## Nup210 – Nuclear pore membrane glycoprotein 210, Mus musculus [Q9QY81]

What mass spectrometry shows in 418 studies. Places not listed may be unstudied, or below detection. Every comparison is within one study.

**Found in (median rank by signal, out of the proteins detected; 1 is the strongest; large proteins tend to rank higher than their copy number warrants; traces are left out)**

small intestine epithelium — rank 69 of 4900 (1 study)
naive CD8+ T cells — rank 180 of 4700 (2 studies)
NSC-34 cells — rank 270 of 6300 (1 study)
Th2 cells — rank 300 of 7200 (2 studies, 240 to 360)
dendritic cells — rank 86 of 560 (1 study)
spleen B cells — rank 300 of 5900 (2 studies, 250 to 340)
T cells — rank 280 of 5100 (4 studies, 120 to 580)
AML cells — rank 290 of 5600 (1 study)
bone marrow pro/pre-B cells — rank 260 of 4200 (1 study)
bone marrow monocytes — rank 260 of 4100 (1 study)
blood progenitor cells — rank 380 of 8300 (1 study)
activated CD4+ T cells — rank 290 of 4600 (2 studies, 280 to 310)
natural killer cells — rank 300 of 4600 (1 study)
cytotoxic T cells — rank 360 of 6600 (5 studies, 290 to 490)
naive CD4+ T cells — rank 260 of 3500 (4 studies, 75 to 340)
preMegE bone marrow progenitors — rank 320 of 4200 (1 study)
activated B cells — rank 450 of 7800 (2 studies, 290 to 610)
B cells — rank 400 of 6000 (3 studies, 360 to 440)
lymph node T cells — rank 440 of 7000 (1 study)
MH22a cells — rank 420 of 6300 (1 study)
spinal cord macrophages — rank 500 of 8400 (1 study)
N9 microglia — rank 470 of 6300 (1 study)
colon epithelium (Mus musculus with Citrobacter rodentium) — rank 480 of 6300 (1 study)
induced regulatory T cells — rank 370 of 3800 (1 study)
preCFU-E bone marrow progenitors — rank 400 of 4400 (1 study)
Th17 cells — rank 430 of 4600 (2 studies, 270 to 590)
blood basophils — rank 410 of 3700 (1 study)
MutuDC cells — rank 550 of 6400 (1 study)
intestinal crypt (Paneth cell-enriched) — rank 230 of 1000 (1 study)
intestinal crypts — rank 440 of 3800 (2 studies, 430 to 460)
glomerular endothelial cells — rank 480 of 4000 (1 study)
marginal zone B cells — rank 570 of 4900 (1 study)
splenic marginal zone B cells — rank 570 of 4900 (1 study)
bone marrow inflammatory monocytes — rank 700 of 6700 (1 study)
T-cell blasts — rank 560 of 4100 (1 study)
CD4+ T cells — rank 680 of 6100 (9 studies, middle half 330 to 910)
Hoxb8-FL cells — rank 470 of 2600 (1 study)
B16-F10 cells — rank 800 of 7400 (1 study)
CD8+ T cells — rank 750 of 6500 (14 studies, middle half 670 to 1100)
splenic CD4+ T cells — rank 410 of 1700 (1 study)
synovial fluid cells — rank 560 of 3100 (1 study)
spinal cord stem cell cultures — rank 700 of 4900 (1 study)
cortical astrocytes — rank 830 of 6500 (1 study)
activated splenocytes — rank 750 of 5000 (1 study)
γδT17 cells — rank 870 of 6100 (1 study)
lung neutrophils — rank 710 of 4000 (2 studies, 600 to 810)
Ba/F3 cells — rank 840 of 4900 (3 studies, 800 to 1400)
cortical neurons (Mus musculus with West Nile virus) — rank 830 of 4800 (1 study)
colon epithelial cells — rank 820 of 4700 (5 studies, 690 to 3100)
embryo head — rank 1100 of 7400 (1 study)
spinal cord neural stem cells — rank 900 of 5400 (1 study)
alveolar macrophages — rank 780 of 4000 (1 study)
forebrain excitatory neurons — rank 860 of 4700 (1 study)
B16 cells — rank 940 of 5600 (1 study)
calvaria — rank 860 of 4600 (1 study)
preosteoclasts — rank 970 of 5600 (1 study)
hematopoietic progenitor cells — rank 1100 of 6600 (1 study)
liver-recruited macrophages — rank 920 of 4600 (1 study)
thymus — rank 1200 of 7800 (3 studies, 1100 to 1900)
lung endothelial cells — rank 410 of 900 (1 study)
cancer-associated fibroblasts — rank 1100 of 5500 (1 study)
cortical cultures — rank 960 of 4200 (1 study)
LM3 cells — rank 1100 of 5800 (1 study)
bone marrow neutrophils — rank 920 of 3700 (4 studies, 520 to 1500)
activated T cells — rank 720 of 2300 (1 study)
spleen — rank 1200 of 6300 (12 studies, middle half 1100 to 1500)
forearm bone — rank 1300 of 6400 (1 study)
cortical cultures (Mus musculus with Human alphaherpesvirus 1) — rank 1000 of 4100 (1 study)
leukemia stem cells — rank 1300 of 6100 (2 studies, 1100 to 1400)
primary neurons — rank 1600 of 9200 (1 study)
bone marrow — rank 1100 of 4400 (4 studies, 700 to 1900)
hepatocytes — rank 1300 of 6600 (3 studies, 830 to 1400)
pelvis — rank 1300 of 6100 (1 study)
visceral adipose tissue — rank 1600 of 8700 (1 study)
Neuro-2a cells — rank 1500 of 6900 (3 studies, 1200 to 1800)
pre-B cells — rank 970 of 3000 (2 studies, 570 to 1400)
femur — rank 1400 of 6200 (1 study)
immortalized macrophages — rank 1300 of 4900 (1 study)
LSK hematopoietic stem and progenitor cells — rank 700 of 1500 (1 study)
embryonic cerebral cortex — rank 1400 of 6200 (2 studies, 1200 to 1700)
head — rank 1400 of 5800 (1 study)
EpH4 cells — rank 790 of 1800 (1 study)
forebrain — rank 1600 of 7600 (1 study)
retinal progenitor cells — rank 1300 of 4700 (1 study)
blood myeloid cells — rank 1500 of 6000 (1 study)
hematopoietic stem cells — rank 760 of 1500 (3 studies, 460 to 800)
J774A.1 cells — rank 1500 of 5900 (1 study)
subcutaneous adipose tissue — rank 1900 of 8700 (1 study)
peritoneal exudate cells — rank 1400 of 4700 (1 study)
peritoneal mast cells — rank 1400 of 4700 (1 study)
pluripotent stem cells — rank 1700 of 7000 (1 study)
ileum — rank 1600 of 6100 (1 study)
spermatogonia — rank 1400 of 4600 (1 study)
glomeruli — rank 2100 of 9700 (1 study)
intestinal epithelial cells — rank 1800 of 7300 (1 study)
cortical neurons — rank 1600 of 5800 (6 studies, 860 to 2900)
pancreatic epithelial cells — rank 1600 of 5400 (1 study)
lung — rank 1700 of 6000 (14 studies, middle half 1600 to 2400)
MIN6 cells — rank 2000 of 8300 (1 study)
Hoxb8 progenitor cells — rank 1500 of 4800 (1 study)
Hoxb8-derived neutrophils — rank 1400 of 3900 (1 study)
intestinal organoids — rank 1600 of 4600 (3 studies, 1200 to 2500)
glomerulus — rank 1500 of 4200 (3 studies, 1200 to 1600)
IMG microglial cells — rank 2100 of 7700 (2 studies, 1900 to 2200)
fetal liver HSPCs — rank 1500 of 3800 (1 study)
retina — rank 1800 of 5900 (6 studies, 1100 to 3200)
lung tumor — rank 1700 of 5000 (2 studies, 1600 to 1800)
proximal colon — rank 1900 of 5900 (1 study)
jejunum — rank 2200 of 7600 (2 studies, 1100 to 3200)
inhibitory forebrain neurons — rank 1500 of 3800 (1 study)
embryo — rank 1900 of 5700 (1 study)
distal colon — rank 2000 of 6000 (1 study)
brain endothelial cells — rank 1700 of 4300 (5 studies, 1300 to 1800)
microglia — rank 2000 of 6100 (8 studies, middle half 1700 to 2200)
cortical GFP-negative cells — rank 1600 of 3900 (2 studies, 1600 to 1700)
gastric epithelial cells — rank 1700 of 4400 (1 study)
neural retina — rank 2100 of 6200 (2 studies, 1600 to 2500)
brown adipose tissue — rank 2100 of 6300 (2 studies, 2100 to 2200)
diaphragm — rank 2100 of 6100 (1 study)
cerebral microvessels — rank 1300 of 2300 (1 study)
mini-oocytes — rank 2200 of 6000 (1 study)
cerebellum — rank 2200 of 6000 (7 studies, 1200 to 2700)
BMA3.1A7 cells — rank 2100 of 5500 (1 study)
spleen T cells — rank 1700 of 3300 (1 study)
alveolar type 2 cells — rank 1800 of 3700 (1 study)
kidney — rank 2200 of 5700 (19 studies, middle half 1600 to 2600)
ovary — rank 2500 of 6900 (2 studies, 1700 to 3200)
osteoclasts — rank 1700 of 3400 (1 study)
small intestine — rank 2500 of 6900 (1 study)
Paneth cells (Mus musculus with Salmonella enterica) — rank 2000 of 4600 (1 study)
sublingual gland — rank 1900 of 3900 (1 study)
bone marrow-derived macrophages — rank 2400 of 6200 (6 studies, 1300 to 4000)
Paneth cells — rank 2100 of 4600 (1 study)
immortalized bone marrow-derived macrophages — rank 2400 of 5700 (2 studies, 2200 to 2500)
colon — rank 2700 of 7500 (5 studies, 1400 to 3500)
gonadal white adipocytes — rank 2700 of 7600 (1 study)
splenic red pulp macrophages — rank 2500 of 6400 (1 study)
cerebral cortex — rank 2600 of 6600 (7 studies, 1300 to 4700)
neocortex — rank 2300 of 5100 (1 study)
RAW264.7 cells — rank 2300 of 5300 (3 studies, 1900 to 3100)
embryonic stem cells — rank 2300 of 5100 (22 studies, middle half 1900 to 2700)
bone marrow-derived dendritic cells — rank 1800 of 3200 (1 study)
CGR8 cells — rank 2600 of 6000 (1 study)
gastruloids — rank 2400 of 5000 (1 study)
podocytes — rank 2900 of 7400 (1 study)
pancreatic islets — rank 2800 of 7200 (4 studies, 2500 to 3900)
mIMCD-3 cells — rank 2300 of 4700 (1 study)
liver — rank 2500 of 5300 (56 studies, middle half 1700 to 3000)
BV-2 cells — rank 2700 of 6200 (3 studies, 2400 to 3300)
submandibular gland — rank 2200 of 3900 (1 study)
neural stem cells — rank 2200 of 4000 (3 studies, 810 to 2300)
testis — rank 3000 of 7200 (5 studies, 1600 to 4000)
cortico-hippocampal neurons — rank 2300 of 4000 (1 study)
peritoneal macrophages — rank 3000 of 6800 (1 study)
skeletal muscle — rank 2900 of 6500 (3 studies, 2200 to 3600)
prefrontal cortex — rank 2700 of 5600 (4 studies, 2600 to 3300)
intestine — rank 2900 of 6000 (4 studies, 660 to 4200)
mixed forebrain culture — rank 2100 of 3300 (1 study)
sperm — rank 2500 of 4600 (2 studies, 1600 to 3400)
frontal cortex — rank 2700 of 5400 (2 studies, 2100 to 3400)
thalamus — rank 3500 of 8800 (1 study)
heart — rank 2600 of 4800 (5 studies, 1900 to 3500)
neuroblastoma tumor — rank 3400 of 8200 (2 studies, 2400 to 4400)
lineage-negative bone marrow cells — rank 2400 of 4000 (1 study)
dentate gyrus granule cell layer — rank 2300 of 3700 (1 study)
brain — rank 3100 of 6100 (21 studies, middle half 2200 to 3600)
astrocytes — rank 3300 of 6800 (2 studies, 2000 to 4500)
posterior presomitic mesoderm — rank 3400 of 7400 (1 study)
stomach — rank 3600 of 8000 (2 studies, 3400 to 3800)
colon (Mus musculus with Citrobacter rodentium) — rank 2800 of 4700 (1 study)
hippocampus — rank 3300 of 6600 (11 studies, middle half 2600 to 3600)
muscle — rank 2400 of 3500 (1 study)
anterior presomitic mesoderm — rank 3500 of 7500 (1 study)
macrophages — rank 3000 of 5500 (2 studies, 2800 to 3200)
kidney glomerulus — rank 3800 of 8800 (1 study)
reprogrammed hepatocytes — rank 2500 of 3800 (1 study)
cecum — rank 2700 of 4200 (1 study)
striatum — rank 3700 of 7800 (3 studies, 1900 to 4400)
somites — rank 3700 of 7500 (1 study)
pancreas — rank 3700 of 7400 (2 studies, 3200 to 4200)
dorsal root ganglion — rank 4100 of 8800 (2 studies, 3600 to 4600)
GT1-7 cells — rank 2800 of 4200 (1 study)
cultured microglia — rank 3900 of 7000 (1 study)
kidney tubules — rank 3600 of 6100 (2 studies, 3300 to 3900)
epididymal white adipose tissue — rank 3200 of 4600 (2 studies, 3000 to 3400)
hippocampal neurons — rank 4000 of 7300 (2 studies, 3300 to 4700)
pancreatic cancer organoids — rank 3400 of 5100 (1 study)
cardiomyocytes — rank 3600 of 5800 (2 studies, 3200 to 4100)
hepatoma cells — rank 4600 of 8600 (1 study)
Hepa 1-6 cells — rank 4700 of 7800 (1 study)
hypothalamus — rank 4600 of 7100 (2 studies, 4500 to 4700)
large intestine — rank 4800 of 7300 (1 study)

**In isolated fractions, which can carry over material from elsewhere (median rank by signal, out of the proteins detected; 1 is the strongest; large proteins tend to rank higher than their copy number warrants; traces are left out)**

brain, pericentric heterochromatin — rank 71 of 2800 (1 study)
liver, pericentric heterochromatin — rank 70 of 2100 (1 study)
embryonic stem cells, cell surface — rank 71 of 1000 (1 study)
spleen, integral membranes — rank 200 of 2200 (1 study)
embryonic stem cells, nuclear extract — rank 300 of 3800 (1 study)
pluripotent stem cells, chromatin — rank 380 of 5600 (1 study)
liver, nucleus — rank 340 of 2800 (1 study)
splenic dendritic cells, intracellular compartment — rank 290 of 1500 (1 study)
pancreas, soluble fraction — rank 500 of 4000 (1 study)
M1 myeloid leukemia cells, cell surface — rank 230 of 800 (1 study)
splenic dendritic cells, plasma membrane — rank 300 of 1400 (1 study)
brain, nucleus — rank 530 of 3100 (1 study)
intestine, integral membranes — rank 430 of 1900 (1 study)
kidney, extracted fraction — rank 540 of 2300 (1 study)
bone marrow, membranes — rank 1100 of 8500 (1 study)
cerebral cortex, synaptoneurosomes — rank 1200 of 8600 (1 study)
early differentiated embryonic stem cells, chromatin — rank 850 of 4200 (1 study)
primary hepatocytes, insoluble fraction — rank 650 of 2200 (1 study)
T-cell blasts, exosomes — rank 910 of 3100 (1 study)
epiblast stem cells, chromatin — rank 1100 of 4000 (1 study)
embryonic stem cells, nucleus — rank 2000 of 6700 (1 study)

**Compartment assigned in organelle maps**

nucleus — liver, RAW264.7 cells
nucleus, including nuclear pore complex — cortical neurons

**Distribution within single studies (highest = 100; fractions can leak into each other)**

glomerular endothelial cells 100, mesangial cells 4, podocytes 4
lung 100, spleen 77, thymus 37, kidney 3
liver pericentric heterochromatin 100, brain pericentric heterochromatin 82, liver nucleus 11, brain nucleus 5
microglia 100, BV-2 cells 41, cultured microglia 26
bone marrow 100, spleen 66, lung 60, small intestine 37, down to subcutaneous white adipose tissue 13
dorsal root ganglion 100, dorsal spinal cord 68, paw skin 24, sciatic nerve 12
fractions of neural stem cells: nucleus 100, whole 32, cytosol 3
cerebellum 100, olfactory bulb 74, frontal cortex 60, hippocampus 55, down to tectum 43
fractions of 4T1 cells: motile vesicles 100, blebbisomes 13, 2800 g pellet 11, large extracellular vesicles 4, down to small extracellular vesicles 1

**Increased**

cytoplasmic fraction of bone marrow cells from INR leukemic mice co-cultured with bone marrow endothelial cells; Compound 27 Elovl1 inhibitor (5 days) vs vehicle: 1.9× (n=3)
brown adipose tissue of adult mice; germline Ucp1 knockout vs wild type: 1.6× (n=8)
interscapular brown adipose tissue of mice; high-fat diet vs normal chow diet: 1.5× (n=4)
decellularized extracellular matrix of colon from mice; DSS colitis day 80 vs healthy: 2.4× (n=5)
46C mouse embryonic stem cells; 2i + LIF medium vs serum + LIF medium: 2.4× (n=2)
mouse embryonic stem cell-derived gastruloids; 120 h vs 0 h: 1.5× (n=3)
mouse oocytes and preimplantation embryos; late 1-cell embryo vs MII oocyte: 2.2× (n=3)
oocyte-like cells (mini-oocytes) induced in culture from mouse embryonic stem cells vs fully grown oocytes collected from ovaries of mice; 4F mini-oocytes (day 21) vs in vivo fully grown oocytes: 3.4× (n=3)
oocyte-like cells (mini-oocytes) induced in culture from mouse embryonic stem cells vs fully grown oocytes collected from ovaries of mice; 8F mini-oocytes (day 21) vs in vivo fully grown oocytes: 3.5× (n=3)
neocortex lysate of CD-1 mice; E15.5 vs E14: 2× (n=3)

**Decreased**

membrane fraction of bone marrow cells from INR leukemic mice co-cultured with bone marrow endothelial cells; Compound 27 Elovl1 inhibitor (7 days) vs vehicle: 1.7× (n=3)
CD8+ T cells from wild-type mice; CD3/CD28 stimulation for 48 h vs not stimulated, Foxk1 knockout: 2.1× (n=4)
mouse embryonic fibroblasts and early iPSC colonies during reprogramming with Yamanaka factors; day 3 vs day 0 of reprogramming, wild-type: 1.8× (n=3)
mouse embryonic fibroblasts and early iPSC colonies during reprogramming with Yamanaka factors; day 3 vs day 0 of reprogramming, CYLD-deficient: 2.4× (n=3)
mouse embryonic stem cells (E14TG2a) differentiated towards epiblast-like cells; 24 h of epiblast-like cell induction vs untreated: 1.5× (n=4)
mouse embryonic stem cells (E14TG2a) differentiated towards epiblast-like cells; 48 h of epiblast-like cell induction vs untreated: 1.7× (n=4)
mouse embryonic stem cells (E14TG2a) differentiated towards epiblast-like cells; 72 h of epiblast-like cell induction vs untreated: 1.6× (n=4)
mouse E14Tg2a embryonic stem cells; serum/LIF steady state vs 2iL ground state: 2.7× (n=3)
mouse E14Tg2a embryonic stem cells; 2iL to serum/LIF for 1 day vs 2iL: 1.7× (n=3)
mouse E14Tg2a embryonic stem cells; 2iL to serum/LIF for 3 days vs 2iL: 1.8× (n=3)
epiblast-like cells differentiated for 48 h from mouse J1 embryonic stem cells vs naive mouse J1 embryonic stem cells cultured in 2i/LIF; epiblast-like cells (48 h differentiation) vs naive embryonic stem cells, both wild type: 1.7× (n=3)
mouse embryonic stem cell-derived gastruloids; 48 h vs 0 h: 1.5× (n=3)
medium conditioned for 24 h by gonadal white adipose tissue adipocytes from high-fat-diet-fed mice; medium from Atg7 knockout adipocytes vs medium from wild type adipocytes, both on high-fat diet: 2× (n=4)
Hoxb8-immortalized myeloid progenitors from C57BL/6 mice differentiated into macrophages in culture; CCDC134 knockout vs control sgRen: 1.6× (n=4)
kidney of C57BL/6J mice; 4 weeks vs 1 week of age: 1.6× (n=10)
liver of male C57BL/6 mice; CCl4 vs olive oil control: 1.5× (n=3)
livers of adult female mice after 24 h fasting; hepatocyte Tsc1 knockout with RagA GTP vs wild type: 1.7× (n=4)
mouse MH22a hepatoma cells; tirapazamine-resistant subline (kept in 5 µM tirapazamine) vs parental line: 1.5× (n=3)
purified monocytic myeloid-derived suppressor cells differentiated ex vivo from bone marrow of C57BL/6 mice vs ex vivo differentiated bone marrow-derived myeloid cells of C57BL/6 mice cultured in B16F0-MCSF conditioned medium; monocytic MDSC vs TAM: 3.9× (n=3)
neocortex lysate of CD-1 mice; P0 vs E17: 1.8× (n=3)
oocytes isolated from mouse ovaries; postnatal day 5 vs day 2: 2.2× (n=6)
phagosomes isolated from RAW264.7 mouse macrophages; IFN-γ activation vs resting: 2.1× (n=3)

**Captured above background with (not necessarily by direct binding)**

acyl-biotin exchange pull-downs from immortalized mouse bone marrow-derived macrophages; hydroxylamine-treated vs no-hydroxylamine control, untreated cells: 12× (n=3)
acyl-biotin exchange pull-downs from immortalized mouse bone marrow-derived macrophages; hydroxylamine-treated vs no-hydroxylamine control, LPS-stimulated cells: 14× (n=3)
streptavidin pull-downs from mouse MuTuDC dendritic cells expressing TurboID-IRAP; biotin added vs no biotin, after yeast cell uptake: quantified only in with biotin (n=4)

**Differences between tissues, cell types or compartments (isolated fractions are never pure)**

extracellular vesicles from mouse 4T1 breast cancer cells; MoVes vs small EVs: 82× higher (n=3)
extracellular vesicles from mouse 4T1 breast cancer cells; MoVes vs large EVs: 21× higher (n=3)
Mus musculus brain; pericentric heterochromatin vs whole nuclei, brain: 12× higher (n=3)
Mus musculus; brain capillary fraction vs whole brain lysate: 3.7× higher (n=4)
Mus musculus; isolated brain endothelial cells vs full brain tissue: 3.6× higher (n=4)
Mus musculus; cerebellum vs frontal cortex: 1.6× higher (n=8)
Mus musculus; cTECs vs mTECs: 1.5× lower (n=3)
FACS-sorted cells from mouse embryonic stem cell-derived gastruloids; BFP-positive vs reporter-negative cells: 1.5× lower (n=3)
laser-capture microdissected regions of mouse small intestine; crypt region (Paneth cell-enriched) vs villi: 5.1× higher (n=3)
laser-capture microdissected regions of mouse small intestine; crypt region (Paneth cell-enriched) vs smooth muscle: 11× higher (n=3)
Mus musculus nuclear extract; kidney vs liver, ZT4: 1.6× lower (n=3)
Mus musculus nuclear extract; kidney vs liver, ZT7: 1.7× lower (n=3)
Mus musculus liver; pericentric heterochromatin vs whole nuclei, liver: 6.8× higher (n=3)
Mus musculus; lung vs kidney: 35× higher (n=3)
Mus musculus nuclear extract; lung vs liver, ZT7: 3.1× lower (n=3)
Mus musculus; mesangial cells vs endothelial cells: 19× lower (n=5)
mouse neural stem cells; nucleus vs whole cell input: 3× higher (n=4)
mouse neural stem cells; nucleus vs cytosol: 34× higher (n=4)
Mus musculus; podocytes vs endothelial cells: 21× lower (n=5)
Mus musculus; outer nuclear layer vs photoreceptor segments, in control mice: 1.7× lower (n=6)
Mus musculus T-cell blasts; TIS vs parental cell lysate: 2× lower (n=3)
Mus musculus T-cell blasts; TIS vs parental cell lysate: 1.7× lower (n=3)
Mus musculus; thymus vs spleen: 2.1× lower (n=3)

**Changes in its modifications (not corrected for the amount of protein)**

S1839 phosphorylation (Q9QY81): mouse Ba/F3 pro-B cells expressing JAK2 V617F; MEK inhibitor vs DMSO: 1.5× higher (n=4)